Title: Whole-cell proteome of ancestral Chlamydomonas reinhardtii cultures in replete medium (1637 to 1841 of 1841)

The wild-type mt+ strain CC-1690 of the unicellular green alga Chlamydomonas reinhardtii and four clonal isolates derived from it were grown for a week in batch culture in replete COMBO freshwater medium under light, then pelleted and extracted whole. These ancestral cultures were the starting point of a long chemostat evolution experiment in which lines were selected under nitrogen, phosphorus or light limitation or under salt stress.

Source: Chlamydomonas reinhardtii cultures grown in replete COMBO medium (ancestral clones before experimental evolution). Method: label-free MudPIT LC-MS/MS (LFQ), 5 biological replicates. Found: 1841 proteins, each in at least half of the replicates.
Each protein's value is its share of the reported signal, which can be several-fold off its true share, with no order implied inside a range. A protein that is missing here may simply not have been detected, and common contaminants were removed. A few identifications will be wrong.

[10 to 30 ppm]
  CHLREDRAFT_174358, 1-acyl-sn-glycerol-3-phosphate acyltransferase CHLREDRAFT_174358
  CHLRE_01g030950v5, EKC/KEOPS complex subunit CGI121
  CHLRE_02g076300v5, Uroporphyrinogen decarboxylase
  CHLRE_02g077550v5, Pherophorin domain-containing protein
  CHLRE_02g078507v5, Uncharacterized protein
  CHLRE_02g087150v5, Uncharacterized protein
  CHLRE_02g090150v5, Pantoate--beta-alanine ligase
  CHLRE_02g092250v5, peptidylprolyl isomerase
  CHLRE_03g144847v5, Pyruvate kinase
  CHLRE_03g145127v5, PLD phosphodiesterase domain-containing protein
  CHLRE_03g169900v5, CR008 protein
  CHLRE_03g176350v5, Plastid lipid-associated protein/fibrillin conserved domain-containing protein
  CHLRE_03g184550v5, DUF1995 domain-containing protein
  CHLRE_03g190400v5, Uncharacterized protein
  CHLRE_03g206550v5, Uncharacterized protein
  CHLRE_03g213313v5, Uncharacterized protein
  CHLRE_04g226250v5, Protein kinase domain-containing protein
  CHLRE_05g233950v5, Cyanobacterial aminoacyl-tRNA synthetase CAAD domain-containing protein
  CHLRE_06g261450v5, Uncharacterized protein
  CHLRE_06g271200v5, Rhodanese domain-containing protein
  CHLRE_06g278103v5, DOMON domain-containing protein
  CHLRE_06g278117v5, Haloacid dehalogenase
  CHLRE_06g278256v5, Uncharacterized protein
  CHLRE_06g292700v5, Uncharacterized protein
  CHLRE_06g296500v5, Uncharacterized protein
  CHLRE_06g298100v5, Uncharacterized protein
  CHLRE_06g311850v5, Haloacid dehalogenase-like hydrolase
  CHLRE_07g319950v5, Uncharacterized protein
  CHLRE_07g324550v5, Putative D-lactate dehydrogenase
  CHLRE_07g326450v5, PX domain-containing protein
  CHLRE_07g335200v5, Elongation factor Tu, chloroplastic
  CHLRE_07g336200v5, ubiquitinyl hydrolase 1
  CHLRE_07g345400v5, Cilia- and flagella-associated protein 70
  CHLRE_07g352650v5, RRM domain-containing protein
  CHLRE_07g353550v5, SUI1 domain-containing protein
  CHLRE_08g368900v5, Alanine--tRNA ligase
  CHLRE_08g370550v5, FAD-binding PCMH-type domain-containing protein
  CHLRE_08g372250v5, ABC transporter domain-containing protein
  CHLRE_08g375200v5, EF-hand domain-containing protein
  CHLRE_08g378850v5, ribose-phosphate diphosphokinase
  CHLRE_08g381800v5, Nudix hydrolase domain-containing protein
  CHLRE_09g393450v5, FAS1 domain-containing protein
  CHLRE_09g393765v5, LysM domain-containing protein
  CHLRE_09g393900v5, GTP cyclohydrolase II
  CHLRE_09g403219v5, DNA-directed RNA polymerases I, II, and III subunit RPABC1
  CHLRE_09g413750v5, 4-aminobutyrate aminotransferase
  CHLRE_10g421850v5, AD domain-containing protein
  CHLRE_10g422700v5, Methyltransferase type 11 domain-containing protein
  CHLRE_10g424500v5, Ribokinase
  CHLRE_11g476351v5, Uncharacterized protein
  CHLRE_11g479600v5, Calx-beta domain-containing protein
  CHLRE_12g498850v5, cathepsin X
  CHLRE_12g508050v5, ARID domain-containing protein
  CHLRE_12g508250v5, USP domain-containing protein
  CHLRE_12g511050v5, Uncharacterized protein
  CHLRE_12g541550v5, Ysc84 actin-binding domain-containing protein
  CHLRE_12g547100v5, Methyltransferase type 11 domain-containing protein
  CHLRE_13g564950v5, Elongation factor Tu, chloroplastic
  CHLRE_13g566050v5, Small nuclear ribonucleoprotein G
  CHLRE_13g566150v5, rRNA methyltransferase 1, mitochondrial
  CHLRE_13g579950v5, ER membrane protein complex subunit 2
  CHLRE_14g632775v5, PCI domain-containing protein
  CHLRE_16g661350v5, Rubisco LSMT substrate-binding domain-containing protein
  CHLRE_16g661900v5, ATP-dependent RNA helicase
  CHLRE_16g668150v5, Flagellar associated protein
  CHLRE_16g682800v5, Uncharacterized protein
  CHLRE_16g683793v5, Pescadillo homolog
  CHLRE_16g695450v5, RRM domain-containing protein
  CHLRE_17g727100v5, GYF domain-containing protein
  CHLRE_17g741050v5, Uncharacterized protein
  CHLRE_48g761147v5, Uncharacterized protein
  Cre02.g095092.t1.1

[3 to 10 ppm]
  CHLRE_01g005850v5, Corrinoid adenosyltransferase MMAB
  CHLRE_01g010848v5, Pyridoxal phosphate homeostasis protein
  CHLRE_01g018600v5, BAP29/BAP31 transmembrane domain-containing protein
  CHLRE_01g024150v5, Uncharacterized protein
  CHLRE_01g031500v5, Laccase
  CHLRE_01g032600v5, Uncharacterized protein
  CHLRE_01g047550v5, Uncharacterized protein
  CHLRE_01g049000v5, 4a-hydroxytetrahydrobiopterin dehydratase
  CHLRE_02g086600v5, Uncharacterized protein
  CHLRE_02g086700v5, Conserved oligomeric Golgi complex subunit 7
  CHLRE_02g094350v5, Importin subunit alpha
  CHLRE_02g095077v5, CBS domain-containing protein
  CHLRE_02g095105v5, Uncharacterized protein
  CHLRE_02g108250v5, Selenoprotein O
  CHLRE_02g114700v5, Peptidyl-prolyl cis-trans isomerase
  CHLRE_02g120301v5, Selenoprotein H
  CHLRE_02g142200v5, Glutathione S-transferase
  CHLRE_02g145050v5, GHMP kinase N-terminal domain-containing protein
  CHLRE_03g145207v5, Uncharacterized protein
  CHLRE_03g158500v5, Protein kinase domain-containing protein
  CHLRE_03g164101v5, Sm domain-containing protein
  CHLRE_03g164700v5, Uncharacterized protein
  CHLRE_03g167924v5, Very-long-chain (3R)-3-hydroxyacyl-CoA dehydratase
  CHLRE_03g170200v5, C2 domain-containing protein
  CHLRE_03g174200v5, BTB domain-containing protein
  CHLRE_03g188650v5, Plastid lipid-associated protein/fibrillin conserved domain-containing protein
  CHLRE_03g194300v5, Phytoene synthase
  CHLRE_03g205800v5, Uncharacterized protein
  CHLRE_04g213251v5, Uncharacterized protein
  CHLRE_05g232600v5, Peptidase M11 gametolysin domain-containing protein
  CHLRE_05g233303v5, UDP-glucose:glycoprotein glucosyltransferase
  CHLRE_05g238322v5, tryptophan--tRNA ligase
  CHLRE_05g243050v5, Thioredoxin domain-containing protein
  CHLRE_06g259600v5, Uncharacterized protein
  CHLRE_06g271850v5, ABC transporter domain-containing protein
  CHLRE_06g280050v5, Uncharacterized protein
  CHLRE_06g283200v5, SET domain-containing protein
  CHLRE_06g293250v5, C-CAP/cofactor C-like domain-containing protein
  CHLRE_06g307600v5, Nucleosome assembly protein
  CHLRE_07g320900v5, Phytanoyl-CoA dioxygenase
  CHLRE_07g320950v5, Alfin N-terminal domain-containing protein
  CHLRE_07g321750v5, Uncharacterized protein
  CHLRE_07g324600v5, AP complex subunit sigma
  CHLRE_07g335700v5, Uncharacterized protein
  CHLRE_07g342200v5, Uncharacterized protein
  CHLRE_08g375500v5, glutamine--fructose-6-phosphate transaminase (isomerizing)
  CHLRE_09g386550v5, Uncharacterized protein
  CHLRE_09g394251v5, Sperm-associated antigen 6
  CHLRE_09g394399v5, Sas10 C-terminal domain-containing protein
  CHLRE_10g424900v5, Fe2OG dioxygenase domain-containing protein
  CHLRE_10g443850v5, Uncharacterized protein
  CHLRE_10g450450v5, Uncharacterized protein
  CHLRE_10g458350v5, Chitinase
  CHLRE_10g459500v5, Nucleolar GTP-binding protein 1
  CHLRE_10g466450v5, RRM domain-containing protein
  CHLRE_11g467500v5, MHD2 domain-containing protein
  CHLRE_11g467593v5, Uncharacterized protein
  CHLRE_11g467739v5, TRAF3-interacting protein 1
  CHLRE_11g478400v5, Uncharacterized protein
  CHLRE_11g481000v5, Protein kinase domain-containing protein
  CHLRE_12g488350v5, Carotenoid oxygenase
  CHLRE_12g490850v5, Importin N-terminal domain-containing protein
  CHLRE_12g491952v5, WSC domain-containing protein
  CHLRE_12g499900v5, Vacuolar protein sorting-associated protein 29
  CHLRE_12g503650v5, Methyltransferase type 11 domain-containing protein
  CHLRE_12g505950v5, Mitochondrial import inner membrane translocase subunit TIM50
  CHLRE_12g508150v5, Chromatin-remodelling complex ATPase ISWI2
  CHLRE_12g512300v5, Lipoxygenase
  CHLRE_12g515850v5, DNA sliding clamp PCNA
  CHLRE_12g523150v5, Prefoldin subunit 5
  CHLRE_12g527050v5, CRAL-TRIO domain-containing protein
  CHLRE_12g527850v5, Uncharacterized protein
  CHLRE_12g529600v5, DNA-directed RNA polymerase subunit
  CHLRE_12g538500v5, Small-subunit processome Utp12 domain-containing protein
  CHLRE_12g545550v5, Uncharacterized protein
  CHLRE_12g550900v5, SSD domain-containing protein
  CHLRE_12g555951v5, CMP/dCMP-type deaminase domain-containing protein
  CHLRE_13g561850v5, Carbohydrate kinase PfkB domain-containing protein
  CHLRE_13g562750v5, Uncharacterized protein
  CHLRE_13g591951v5, Uncharacterized protein
  CHLRE_13g604150v5, Uncharacterized protein
  CHLRE_13g607450v5, Dihydroxyacetone kinase
  CHLRE_14g611517v5, GST C-terminal domain-containing protein
  CHLRE_14g612800v5, Uncharacterized protein
  CHLRE_14g613800v5, Uncharacterized protein
  CHLRE_14g627488v5, Uncharacterized protein
  CHLRE_15g641000v5, RanBD1 domain-containing protein
  CHLRE_16g659150v5, RRM domain-containing protein
  CHLRE_16g662702v5, RRM domain-containing protein
  CHLRE_16g665200v5, Uncharacterized protein
  CHLRE_16g669525v5, ABC transporter domain-containing protein
  CHLRE_16g672300v5, HMG box domain-containing protein
  CHLRE_16g673109v5, Acyl carrier protein
  CHLRE_16g678851v5, PsbP C-terminal domain-containing protein
  CHLRE_16g683950v5, SRP54-type proteins GTP-binding domain-containing protein
  CHLRE_16g685901v5, Importin N-terminal domain-containing protein
  CHLRE_16g689851v5, WSC domain-containing protein
  CHLRE_16g695800v5, CBM20 domain-containing protein
  CHLRE_17g698850v5, Glycosyl hydrolase family 13 catalytic domain-containing protein
  CHLRE_17g715350v5, Arf-GAP domain-containing protein
  CHLRE_17g727300v5, NADH:flavin oxidoreductase/NADH oxidase N-terminal domain-containing protein
  CHLRE_17g739752v5, AAA+ ATPase domain-containing protein
  CHLRE_17g744447v5, P-type ATPase A domain-containing protein
  Cre01.g066552.t1.1
  Cre02.g084300.t1.2
  Cre02.g113400.t1.2
  Cre04.g221700.t1.2
  Cre06.g253350.t1.2
  Cre06.g257000.t1.2
  Cre07.g324200.t1.2
  Cre14.g615100.t1.2
  FLA10, Kinesin-like protein FLA10
  IFT172, Intraflagellar transport protein 172
  IFT81, Intraflagellar transport protein 81
  ppa2, Soluble inorganic pyrophosphatase 2
  rpoA, DNA-directed RNA polymerase subunit alpha
  rpoB2, DNA-directed RNA polymerase subunit beta C-terminal section

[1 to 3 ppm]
  CHLRE_01g028350v5, Uncharacterized protein
  CHLRE_02g141606v5, Dynein axonemal heavy chain 7
  CHLRE_04g220850v5, ABC transporter domain-containing protein
  CHLRE_05g245550v5, 1-phosphatidylinositol 4-kinase
  CHLRE_06g309450v5, Peptidase M14 domain-containing protein
  CHLRE_09g392208v5, Uncharacterized protein
  CHLRE_11g467769v5, Uncharacterized protein
  CHLRE_11g477200v5, NmrA-like domain-containing protein
  CHLRE_12g525150v5, Uncharacterized protein
  CHLRE_12g525650v5, cysteine desulfurase
  CHLRE_12g548000v5, BP28 C-terminal domain-containing protein
  CHLRE_13g563850v5, Mitochondrial ribonuclease P catalytic subunit
  CHLRE_14g623200v5, Cytosol aminopeptidase domain-containing protein
  CHLRE_14g632350v5, Uncharacterized protein

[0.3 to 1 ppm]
  CHLRE_08g364400v5, AP2/ERF domain-containing protein
  CHLRE_16g664050v5, VASt domain-containing protein